== Compounds identified in an ethanol extract of raw heirloom lettuce (Lactuca sativa) ==

Raw heirloom lettuce was extracted with ethanol and analysed by reversed-phase liquid chromatography with tandem mass spectrometry in positive ion mode. Compounds were named by matching their fragmentation spectra to reference libraries. This approach picks up only a small share of the metabolites present, so many major constituents are not on the list.

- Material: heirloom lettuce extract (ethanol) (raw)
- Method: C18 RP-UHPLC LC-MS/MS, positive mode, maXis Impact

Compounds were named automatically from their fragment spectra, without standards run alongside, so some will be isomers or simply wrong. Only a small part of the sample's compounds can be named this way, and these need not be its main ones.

- Chlorogenic acid
- Riboflavin
- Tryptophan

Chlorogenic acid, a caffeoylquinic acid ester, is a major phenolic of lettuce and other Asteraceae. Riboflavin and tryptophan are common primary metabolites found in leafy tissue.